**Drosophila melanogaster A-kinase anchor protein 200 (Akap200) [Q9VLL3]**

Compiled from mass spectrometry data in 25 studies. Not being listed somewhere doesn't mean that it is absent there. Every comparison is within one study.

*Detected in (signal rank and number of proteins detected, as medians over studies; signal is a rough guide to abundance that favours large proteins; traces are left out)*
* S2R+ cells — rank 180 of 4200 (1 study)
* embryo — rank 140 of 1600 (1 study)
* S2 cells (Drosophila melanogaster with Cricket paralysis virus) — rank 120 of 750 (2 studies, 58 to 180)
* S2 cells — rank 170 of 1400 (1 study)
* flight muscle — rank 220 of 2200 (1 study)
* testis — rank 380 of 5700 (1 study)
* prepupa — rank 700 of 6900 (1 study)
* larva — rank 650 of 5100 (2 studies, 590 to 710)
* head — rank 680 of 5300 (3 studies, 570 to 700)
* midgut — rank 560 of 1900 (2 studies, 550 to 570)
* whole body — rank 760 of 3100 (3 studies, 290 to 1200)
* male accessory gland — rank 770 of 1500 (1 study)

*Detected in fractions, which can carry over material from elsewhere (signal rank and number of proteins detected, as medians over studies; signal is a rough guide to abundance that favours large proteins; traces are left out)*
* L2-4 cells, membranes — rank 220 of 3900 (1 study)
* L2-4 cells, cytoplasm — rank 210 of 3300 (1 study)
* L2-4 cells, soluble nuclear extract — rank 280 of 3800 (1 study)
* L2-4 cells, chromatin — rank 300 of 3400 (1 study)
* L2-4 cells, final pellet — rank 320 of 3300 (1 study)
* Kc167 cells, nucleus — rank 360 of 3600 (1 study)
* S2 cells, lipid droplets — rank 450 of 4100 (1 study)

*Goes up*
* P. entomophila infection (16 h) vs uninfected — dissected guts of adult female Drosophila melanogaster — 2.9x (n=5)
* salm knockdown vs wild type — indirect flight muscles of adult Drosophila melanogaster — 1.8x (n=2)

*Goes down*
* POLγ exonuclease-deficient mtDNA mutator vs tamas wild-type control — fat body of third instar Drosophila melanogaster larvae — 1.7x (n=4)
* heterozygous atg2 mutation vs mtDNA mutator alone — whole third instar Drosophila melanogaster larvae — 1.6x (n=4)
* heterozygous dilp1 mutation vs mtDNA mutator alone — whole third instar Drosophila melanogaster larvae — 2.1x (n=4)
* heterozygous tim14 mutation vs mtDNA mutator alone — whole third instar Drosophila melanogaster larvae — 1.9x (n=4)

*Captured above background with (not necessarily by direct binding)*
* active TurboID-Rab2 Q65L vs inactive TurboID-Rab2 S20N — streptavidin pull-downs of biotinylated proteins from flies with pan-neuronal expression of TurboID-Rab2 — 2.3x (n=4)
* UV crosslinked vs non-crosslinked — oligo-dT polyA+ RNA pull-downs from Drosophila S2 cells — quantified only in UV (n=3)
* dSTING-MiniTurbo pull-down vs EGFP control — streptavidin pull-downs of biotinylated proteins from Drosophila S2 cells — 2.3x (n=6)
* Cmb:GFP with GFP nanobody-TurboID vs flies without Cmb:GFP — streptavidin pull-downs from testes lysates of Drosophila expressing GFP nanobody-TurboID — 2.3x (n=3)